== DDX23 (RNA helicase) in Sus scrofa ==

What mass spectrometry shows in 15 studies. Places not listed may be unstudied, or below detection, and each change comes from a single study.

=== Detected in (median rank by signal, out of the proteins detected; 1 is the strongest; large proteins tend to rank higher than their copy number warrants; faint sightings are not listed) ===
granulosa cells; no. 490 of 3700 (2 studies, 280 to 690)
pancreatic ductal organoids; no. 1400 of 8300 (1 study)
peripheral blood mononuclear cells; no. 890 of 2800 (1 study)
anterior pituitary cells; no. 1300 of 6400 (1 study)
cecum; no. 1100 of 3500 (1 study)
endometrium; no. 1400 of 5100 (1 study)
airway leukocytes; no. 1300 of 2400 (1 study)
pancreas; no. 2200 of 6500 (2 studies, 2100 to 2300)
ileum; no. 1800 of 3300 (1 study)
liver; no. 2600 of 5600 (1 study)
lung; no. 2800 of 6100 (1 study)
jejunum; no. 2100 of 3500 (1 study)
longissimus dorsi muscle; no. 2600 of 5100 (1 study)
lung; no. 2500 of 4600 (1 study)
left ventricle; no. 2700 of 5000 (1 study)
right ventricle; no. 2700 of 5000 (1 study)
left atrium; no. 2800 of 5200 (1 study)
right atrium; no. 2800 of 5200 (1 study)